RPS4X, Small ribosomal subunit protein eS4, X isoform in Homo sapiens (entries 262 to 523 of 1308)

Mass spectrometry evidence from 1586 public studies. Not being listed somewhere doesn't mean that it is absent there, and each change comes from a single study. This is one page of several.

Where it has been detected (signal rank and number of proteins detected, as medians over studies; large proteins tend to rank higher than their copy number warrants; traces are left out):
  bone marrow reticulocytes	#88 of 1700 (1 study)
  LM3 cells	#150 of 5300 (1 study)
  NCI-H2030 cells	#160 of 5600 (2 studies, 150 to 170)
  bronchial epithelial cells	#130 of 3700 (3 studies, 68 to 140)
  blood outgrowth endothelial cells	#200 of 8300 (1 study)
  KURAMOCHI cells	#150 of 5100 (1 study)
  H441 cells	#190 of 7600 (3 studies, 160 to 210)
  MM.1S cells	#160 of 5400 (7 studies, 120 to 540)
  22Rv1 cells	#150 of 5100 (9 studies, middle half 90 to 270)
  bladder cancer cell lines	#150 of 4900 (1 study)
  MDA-MB-468 cells	#170 of 6200 (4 studies, 150 to 200)
  ovarian carcinoma	#140 of 4400 (1 study)
  AMO-1 cells	#140 of 3900 (2 studies, 40 to 230)
  Mast97 cells	#200 of 8700 (1 study)
  meibomian gland carcinoma cells	#130 of 3800 (1 study)
  Jurkat cells	#150 of 5000 (20 studies, middle half 98 to 200)
  astrocytes	#140 of 4000 (3 studies, 110 to 310)
  OE19 cells	#120 of 3200 (1 study)
  MCF7 cells	#140 of 4200 (35 studies, middle half 100 to 180)
  Huh7 xenograft tumor (Homo sapiens with Mus musculus)	#150 of 4400 (1 study)
  SK-N-BE(2)-C cells	#150 of 4700 (1 study)
  metastatic pancreatic ductal adenocarcinoma tumor	#180 of 7000 (1 study)
  MAST109 cells	#210 of 8700 (1 study)
  peripheral blood AML blasts	#160 of 5500 (1 study)
  HPNE cells	#110 of 2600 (2 studies, 54 to 170)
  OVCAR-8 cells	#140 of 4100 (2 studies, 110 to 180)
  liver endothelial cells	#200 of 8400 (1 study)
  peripheral blood leukemia cells	#170 of 5600 (3 studies, 150 to 170)
  SNU-423 cells	#180 of 6600 (1 study)
  BE(2)-C cells	#160 of 5400 (2 studies, 160 to 170)
  KBM-7 cells	#190 of 7500 (1 study)
  CA1 region of hippocampus	#160 of 5300 (1 study)
  perirhinal cortex	#160 of 4900 (1 study)
  prostate cancer cells	#150 of 4500 (4 studies, 64 to 190)
  KYSE-270 cells	#200 of 8300 (1 study)
  kidney tubular epithelial cells	#220 of 9200 (1 study)
  pericytes	#180 of 6500 (1 study)
  aortic endothelial cells	#180 of 6100 (2 studies, 120 to 230)
  brainstem organoids	#120 of 3000 (1 study)
  C1R cells	#110 of 2200 (1 study)
  UM-UC-3 cells	#150 of 4100 (2 studies, 63 to 230)
  SCC-25 cells	#130 of 3300 (1 study)
  LN-229 cells	#100 of 2000 (2 studies, 61 to 140)
  bone marrow plasma cells	#140 of 3900 (1 study)
  melanoma tumor	#120 of 2700 (1 study)
  HaCaT cells	#110 of 2300 (10 studies, middle half 100 to 200)
  organotypic epidermis	#190 of 6700 (1 study)
  intermediate monocytes	#150 of 4100 (1 study)
  H226 cells	#130 of 3100 (1 study)
  THP-1 cells	#160 of 4400 (19 studies, middle half 94 to 220)
  KGN cells	#160 of 4600 (2 studies, 120 to 200)
  CD4+ T cells	#170 of 5200 (4 studies, 140 to 470)
  diffuse intrinsic pontine glioma cells	#120 of 2600 (1 study)
  CCRF-CEM cells	#140 of 3600 (1 study)
  A673 cells	#180 of 5900 (2 studies, 180 to 190)
  CaOV3 cells	#170 of 5000 (1 study)
  luminal progenitor cells	#180 of 5800 (1 study)
  kidney tubules	#170 of 5000 (1 study)
  medulloblastoma tumor	#220 of 8300 (1 study)
  lung adenocarcinoma cells	#180 of 5600 (3 studies, 70 to 230)
  SK-MEL-239 cells	#160 of 4700 (1 study)
  Tig120 fibroblasts	#140 of 3500 (1 study)
  CD4+CCR6+ T cells	#170 of 5000 (1 study)
  SUM159PT cells	#180 of 5600 (6 studies, 58 to 330)
  SCaBER cells	#180 of 5400 (1 study)
  CHME3 cells	#150 of 3800 (1 study)
  PANC-1 cells	#150 of 3800 (10 studies, middle half 130 to 220)
  articular chondrocytes	#150 of 4000 (2 studies, 120 to 190)
  LNCaP-abl cells	#110 of 1900 (1 study)
  BxPC-3 cells	#140 of 3300 (3 studies, 140 to 180)
  HCC827 cells	#170 of 4500 (2 studies, 89 to 240)
  ReN-derived astrocytes	#120 of 2300 (1 study)
  breast tumor	#160 of 4100 (7 studies, 51 to 560)
  bone marrow	#150 of 3800 (2 studies, 150 to 160)
  THP-1 macrophages	#160 of 4000 (10 studies, middle half 150 to 320)
  OCI-AML2 cells	#180 of 5200 (2 studies, 100 to 260)
  umbilical vein endothelial cells	#160 of 4100 (6 studies, 87 to 380)
  3D bone model	#150 of 3300 (1 study)
  myoblasts	#130 of 2700 (2 studies, 120 to 140)
  neuroepithelial stem cells	#150 of 3200 (1 study)
  HUVEC-CS cells	#200 of 5900 (1 study)
  C-28/I2 cells	#160 of 3800 (1 study)
  BT-20 cells	#230 of 8100 (1 study)
  low-grade serous ovarian cancer cells	#150 of 3400 (1 study)
  pluripotent stem cell-derived neurons	#160 of 4100 (1 study)
  dermal lymphatic endothelial cells	#180 of 4600 (1 study)
  bone marrow stromal cells	#140 of 2800 (2 studies, 120 to 160)
  TT cells	#230 of 8100 (1 study)
  bone marrow mesenchymal progenitor cells	#150 of 3500 (1 study)
  AGS cells	#190 of 5300 (3 studies, 64 to 240)
  PL45 cells	#130 of 2500 (1 study)
  HMC3 cells	#230 of 8100 (2 studies, 230 to 240)
  OCI cells	#140 of 2900 (1 study)
  SK-HEP-1 cells	#160 of 3600 (1 study)
  RCC4 cells	#210 of 6300 (1 study)
  SW1463 cells	#240 of 8600 (1 study)
  293T cells	#190 of 5400 (2 studies, 99 to 290)
  HSC-6 cells	#150 of 3200 (1 study)
  embryo	#92 of 1200 (1 study)
  iPSC-derived astrocytes	#220 of 6800 (4 studies, 140 to 400)
  naive B cells	#150 of 3300 (2 studies, 69 to 240)
  OV231 cells	#230 of 7200 (1 study)
  SW48 cells	#160 of 3400 (1 study)
  cytotrophoblast progenitor cells	#140 of 2900 (1 study)
  fibroblasts	#200 of 5700 (6 studies, 73 to 660)
  pelvis	#200 of 5400 (1 study)
  SNU-C5 cells (Homo sapiens with Escherichia coli)	#260 of 9100 (1 study)
  T cells	#170 of 3700 (7 studies, 82 to 330)
  skin tumor	#160 of 3500 (2 studies, 100 to 220)
  NT2 cells	#210 of 6100 (2 studies, 54 to 370)
  HPDE cells	#140 of 2500 (1 study)
  placental villi (Homo sapiens with Zika virus)	#160 of 3200 (1 study)
  iPSC-derived cardioids	#180 of 4600 (1 study)
  SUIT-2 cells	#130 of 2300 (2 studies)
  P12-ICHIKAWA cells	#160 of 3300 (1 study)
  exocrine pancreas	#210 of 5800 (2 studies, 110 to 310)
  vertebra	#210 of 5700 (1 study)
  MEL202 R625G-DEG cells	#240 of 7900 (1 study)
  MRC-5 cells (Homo sapiens with Simian adenovirus Y25 with Severe acute respiratory syndrome coronavirus 2)	#210 of 5900 (1 study)
  cardiac endothelial cells	#250 of 8400 (1 study)
  iPSC-derived astrocytes (Homo sapiens with JC polyomavirus)	#240 of 7600 (1 study)
  KM12L4a cells	#210 of 5600 (1 study)
  BT-549 cells	#220 of 5900 (4 studies, 96 to 290)
  T47D cells	#200 of 4800 (7 studies, 100 to 430)
  olfactory neuroepithelial cells	#150 of 2900 (1 study)
  anterior lens capsule	#210 of 5500 (1 study)
  CHP-212 cells	#120 of 1900 (1 study)
  prostate cancer organoids	#240 of 7100 (1 study)
  skin fibroblasts	#180 of 3900 (10 studies, middle half 120 to 240)
  ARPE-19 cells	#230 of 6600 (2 studies, 130 to 330)
  T2 cells	#200 of 4700 (1 study)
  trophoblast stem cells	#190 of 4400 (1 study)
  placental villi	#160 of 3200 (1 study)
  OVCAR-3 cells	#250 of 7300 (3 studies, 52 to 250)
  GP2d cells	#230 of 6200 (1 study)
  Hep3B2.1-7 cells	#230 of 6600 (1 study)
  JHOC-5 cells	#240 of 6900 (2 studies, 97 to 380)
  ventricular zone	#150 of 2600 (1 study)
  trophectoderm stem cells	#160 of 3000 (1 study)
  esophageal epithelium	#140 of 2500 (1 study)
  OMM2.5 cells	#170 of 3400 (1 study)
  786-O cells	#130 of 1900 (2 studies, 100 to 150)
  nasal epithelium ALI culture (Homo sapiens with Severe acute respiratory syndrome coronavirus 2)	#190 of 4300 (1 study)
  DKFZ-BT40 cells	#220 of 5600 (1 study)
  BPH1 cells	#120 of 1600 (1 study)
  neuroblastoma cells	#140 of 2300 (2 studies, 72 to 210)
  MDA-MB-231-LM2 cells	#220 of 5600 (1 study)
  induced neurons	#220 of 5900 (5 studies, 160 to 420)
  Huh1 cells	#220 of 5900 (2 studies, 100 to 340)
  entorhinal cortex	#200 of 4800 (1 study)
  nasal epithelium ALI culture	#190 of 4300 (1 study)
  pancreatic islets	#200 of 4700 (3 studies, 170 to 240)
  low-density neutrophils	#170 of 3200 (1 study)
  HFE145 cells	#140 of 2400 (1 study)
  memory T cells	#220 of 5500 (1 study)
  451Lu cells	#190 of 4000 (1 study)
  PEER cells	#170 of 3400 (1 study)
  NCI-H292 cells	#130 of 2000 (1 study)
  cortical organoids	#190 of 4100 (4 studies, 59 to 510)
  jejunal enteroids	#240 of 6700 (1 study)
  differentiated SH-SY5Y cells	#110 of 1300 (1 study)
  SNU-387 cells	#240 of 6300 (2 studies, 140 to 340)
  osteoblasts	#250 of 7100 (1 study)
  iPSC-derived neurons	#250 of 6600 (5 studies, 73 to 290)
  synovial fibroblasts	#170 of 3200 (2 studies, 120 to 220)
  bone marrow mesenchymal stromal cells	#210 of 4800 (2 studies, 170 to 250)
  embryoid bodies	#260 of 7200 (1 study)
  MKL-1 cells (Homo sapiens with Merkel cell polyomavirus)	#190 of 3900 (1 study)
  patient-derived glioblastoma cells	#200 of 4100 (1 study)
  HK-2 cells	#210 of 4600 (2 studies, 95 to 320)
  SK-BR-3 cells	#230 of 5600 (3 studies, 140 to 380)
  Kasumi-1 cells	#200 of 4500 (3 studies, 91 to 380)
  C-33 A cells	#110 of 1400 (1 study)
  LGG275 astrocytoma cells	#220 of 5300 (1 study)
  liver spheroids	#120 of 1500 (1 study)
  A549-hACE2 cells	#250 of 6700 (1 study)
  A549-hACE2 cells (Homo sapiens with Severe acute respiratory syndrome coronavirus 2)	#260 of 6700 (1 study)
  SUP-T1 cells	#160 of 2700 (2 studies, 160 to 170)
  AsPC-1 cells	#200 of 4000 (3 studies, 180 to 310)
  gingival fibroblasts (Homo sapiens with Human alphaherpesvirus 1)	#230 of 5200 (1 study)
  RERF-LC-KJ cells	#180 of 3300 (1 study)
  epidermis	#140 of 1900 (5 studies, 81 to 390)
  LM2 cells	#270 of 7400 (1 study)
  foreskin fibroblasts	#170 of 3000 (3 studies, 130 to 480)
  HBEC3-KT cells	#220 of 4600 (1 study)
  air-liquid interface bronchial epithelial cultures (Homo sapiens with Rhinovirus C)	#140 of 1900 (1 study)
  SCC13 cells	#210 of 4400 (1 study)
  SNU-C5 cells	#290 of 8000 (1 study)
  maternal-fetal contact region	#110 of 1200 (1 study)
  COR-L24 cells	#300 of 8500 (1 study)
  Hs 766T cells	#160 of 2400 (2 studies, 150 to 170)
  podocytes	#170 of 2700 (2 studies, 150 to 180)
  Capan-2 cells	#160 of 2400 (3 studies, 110 to 210)
  RPTEC/TERT1 cells	#190 of 3300 (2 studies, 180 to 190)
  colon	#200 of 3500 (10 studies, middle half 170 to 310)
  JJN-3 cells	#300 of 8400 (1 study)
  urothelial cells (Homo sapiens with BK polyomavirus)	#290 of 7500 (1 study)
  UPMM3 cells	#190 of 3200 (1 study)
  NALM-6 cells	#300 of 8100 (1 study)
  HPB-ALL cells	#190 of 3200 (1 study)
  intestinal epithelial cell monolayers	#250 of 5500 (1 study)
  TEX cells	#280 of 6800 (1 study)
  honeycomb cyst airway	#200 of 3500 (1 study)
  cortical plate	#170 of 2600 (1 study)
  NCI-H929 cells	#320 of 8500 (1 study)
  conventional CD4+ T cells	#190 of 3000 (1 study)
  Flp-In T-REx 293 cells	#310 of 8300 (1 study)
  MRC-5 cells	#200 of 3500 (3 studies, 99 to 260)
  dermal fibroblasts	#250 of 5300 (10 studies, middle half 130 to 300)
  CHLA-266 cells	#180 of 2700 (1 study)
  mammary xenograft tumor (Homo sapiens with Mus musculus)	#310 of 8100 (1 study)
  frontal lobe	#190 of 3000 (1 study)
  HFFF-TERT fibroblasts (Homo sapiens with human cytomegalovirus)	#260 of 5800 (1 study)
  iPSC-derived cardiomyocytes	#200 of 3300 (7 studies, 120 to 320)
  SW1990 cells	#290 of 7000 (1 study)
  RPMI-8226 cells	#240 of 4900 (3 studies, 130 to 330)
  293T cells (Homo sapiens with Severe acute respiratory syndrome coronavirus 2)	#310 of 7600 (1 study)
  head and neck squamous cell carcinoma tumor	#340 of 9200 (1 study)
  WI-38 cells	#180 of 2500 (1 study)
  stem cell-derived cardiomyocyte aggregates	#220 of 4000 (1 study)
  lung tumor	#240 of 4700 (5 studies, 170 to 620)
  MOLT-4 cells	#270 of 5600 (2 studies, 260 to 270)
  naive pluripotent stem cells	#240 of 4300 (1 study)
  MNT-1 cells	#270 of 5800 (2 studies, 95 to 450)
  lentoid bodies	#340 of 8700 (1 study)
  MKN45 cells	#180 of 2400 (1 study)
  prostate tumor xenograft	#140 of 1500 (1 study)
  HSB-2 cells	#210 of 3300 (1 study)
  CD3+ T cells	#200 of 3100 (1 study)
  thymus	#200 of 3100 (1 study)
  iPSC-derived cardiomyocyte differentiation culture	#240 of 4400 (1 study)
  cardiac microtissue	#210 of 3300 (1 study)
  limbal epithelial stem cells	#230 of 4100 (1 study)
  NCI-H1568 cells	#310 of 7200 (1 study)
  HepaRG cells	#170 of 2200 (3 studies, 130 to 280)
  Huh7 cells (Homo sapiens with MERS coronavirus)	#300 of 6900 (1 study)
  urothelial cells	#320 of 7500 (1 study)
  CD8+ T cells	#180 of 2400 (4 studies, 90 to 240)
  pancreatic tumor epithelium	#210 of 3200 (1 study)
  Hs 578T cells	#280 of 5600 (2 studies, 150 to 400)
  bone marrow stromal stem cells	#220 of 3700 (1 study)
  acute myeloid leukemia cells	#240 of 4300 (1 study)
  SUIT-2.028 cells	#160 of 1700 (1 study)
  iPSC-derived podocytes	#220 of 3400 (1 study)
  myotubes	#190 of 2500 (3 studies, 150 to 280)
  Huh7 cells (Homo sapiens with Severe acute respiratory syndrome coronavirus 2)	#290 of 5900 (2 studies, 190 to 380)
  renal proximal tubular epithelial cells (Homo sapiens with BK polyomavirus)	#320 of 7500 (1 study)
  keratinocytes	#240 of 4000 (5 studies, 97 to 560)
  WPMY-1 cells	#210 of 3100 (1 study)
  pancreatic duct-like organoids	#270 of 5200 (2 studies, 200 to 340)
  ABC-1 cells	#220 of 3300 (1 study)
  DAOY cells	#290 of 5900 (2 studies, 250 to 340)
  craniopharyngioma	#230 of 3600 (1 study)
  cervical squamous cell carcinoma cells	#300 of 6300 (1 study)
  mature scar	#140 of 1400 (1 study)
  BT-474 cells	#290 of 5800 (4 studies, 170 to 610)
  lung airway cells	#150 of 1500 (1 study)
  granulosa cells	#250 of 4200 (2 studies, 200 to 300)
  renal proximal tubular epithelial cells	#330 of 7500 (1 study)
  pericytes (Homo sapiens with Human immunodeficiency virus 1 with Severe acute respiratory syndrome coronavirus 2)	#310 of 6500 (1 study)
  cerebral organoids	#280 of 5400 (9 studies, middle half 230 to 440)
  MEG-01 cells	#330 of 7300 (2 studies, 260 to 400)